## Rattus norvegicus Metastasis-associated protein MTA1 (Mta1)

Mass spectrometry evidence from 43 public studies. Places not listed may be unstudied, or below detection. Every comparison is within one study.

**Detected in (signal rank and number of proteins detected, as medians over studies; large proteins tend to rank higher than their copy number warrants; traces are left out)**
- R28 cells; no. 330 of 4200 (1 study)
- heart primordium; no. 650 of 7200 (1 study)
- primitive heart tube; no. 990 of 7100 (1 study)
- spermatocytes; no. 920 of 4300 (1 study)
- thymus; no. 1000 of 3800 (1 study)
- spermatids; no. 1200 of 4200 (1 study)
- frontal cortex; no. 1500 of 5800 (2 studies, 1100 to 1800)
- oligodendrocyte precursor cells; no. 1100 of 3400 (1 study)
- INS-1E cells; no. 1600 of 6300 (2 studies, 1300 to 1900)
- INS-1 832/13 cells; no. 1100 of 3200 (1 study)
- Sertoli cells; no. 1300 of 4400 (1 study)
- INS-1 cells; no. 1600 of 5000 (1 study)
- cardiomyocytes; no. 1300 of 3500 (2 studies, 610 to 2000)
- cortical neurons; no. 1400 of 3300 (2 studies, 1300 to 1400)
- C6 cells; no. 870 of 1300 (1 study)
- atrial cardiomyocytes; no. 1700 of 4400 (1 study)
- cerebellum molecular layer; no. 2000 of 5100 (1 study)
- lateral septum; no. 1800 of 3800 (1 study)
- spleen; no. 1600 of 2600 (1 study)
- neurointermediate lobe of pituitary; no. 2800 of 7400 (2 studies, 2000 to 3500)
- astrocytes; no. 2000 of 3700 (1 study)
- testis; no. 1900 of 2900 (3 studies, 1900 to 2800)
- PC12 cells; no. 2300 of 3600 (1 study)
- right ventricle; no. 2800 of 5300 (1 study)
- prostate; no. 2400 of 3900 (1 study)
- left ventricle; no. 2900 of 5400 (1 study)
- cerebellar white matter; no. 2800 of 4900 (1 study)
- spinal cord; no. 3000 of 5500 (2 studies, 2100 to 3800)
- bone marrow mesenchymal stromal cells; no. 3400 of 7300 (1 study)
- right atrium; no. 3100 of 5700 (1 study)
- left atrium; no. 3100 of 5600 (1 study)
- hippocampus; no. 3600 of 6800 (2 studies, 2000 to 5100)
- medial prefrontal cortex; no. 2900 of 4500 (1 study)
- cultured neuronal cells; no. 3600 of 6300 (1 study)
- nucleus accumbens; no. 3500 of 5900 (2 studies, 3200 to 3800)
- trigeminal ganglion; no. 3200 of 4800 (1 study)
- kidney; no. 4500 of 7600 (2 studies, 3600 to 5400)

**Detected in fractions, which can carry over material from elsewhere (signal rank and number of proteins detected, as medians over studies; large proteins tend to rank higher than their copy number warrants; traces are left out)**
- INS-1E cells, nucleus; no. 580 of 9300 (1 study)
- forebrain, nucleus; no. 210 of 850 (1 study)
- L6 myoblasts, membranes; no. 840 of 6200 (1 study)
- INS-1E cells, membranes; no. 1500 of 9300 (1 study)
- frontal cortex, synaptosomes; no. 1500 of 6700 (1 study)

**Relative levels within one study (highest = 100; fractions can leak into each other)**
- fractions of INS-1E cells: nucleus 100, membranes 20, whole 16, cytoplasm 1

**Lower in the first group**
- 7-day myotubes vs undifferentiated myoblasts — membrane-enriched fraction of rat L6 myoblast cell line differentiated into myotubes — 1.5-fold (n=3)
- 6 days of differentiation vs undifferentiated — primary oligodendrocyte precursor cells from neonatal rat cortex, differentiated in culture — 2-fold (n=2)

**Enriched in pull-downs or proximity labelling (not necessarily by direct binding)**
- AKAP2 immunoprecipitation vs control IgG — anti-AKAP2 immunoprecipitations from primary rat cardiac fibroblasts — quantified only in AKAP2 IP (n=3)

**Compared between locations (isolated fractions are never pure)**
- cytoplasm vs total lysate — Rattus norvegicus INS-1E cells — 13-fold lower (n=3)
- nucleus vs total lysate — Rattus norvegicus INS-1E cells — 6-fold higher (n=3)
- testis vs kidney — Rattus norvegicus — 2.1-fold higher (n=4)

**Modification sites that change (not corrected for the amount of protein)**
- S386 phosphorylation (Q62599): hyperosmotic stress vs untreated — differentiated rat L6 myotubes — 3.9-fold higher (n=3)
- S449 phosphorylation (Q62599): hyperosmotic stress vs untreated — differentiated rat L6 myotubes — 1.6-fold higher (n=3)